## OsJ_27929 (UVR domain-containing protein) in Oryza sativa

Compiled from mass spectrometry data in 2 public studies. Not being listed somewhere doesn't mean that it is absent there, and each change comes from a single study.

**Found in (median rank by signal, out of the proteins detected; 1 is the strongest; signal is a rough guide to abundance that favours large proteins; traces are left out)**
  seed: no. 1100 of 6000 (1 study)
  leaf: no. 3000 of 7700 (2 studies, 1700 to 4400)

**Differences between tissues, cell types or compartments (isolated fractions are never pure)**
  Oryza sativa; seed vs leaf: 1.8× higher (n=3)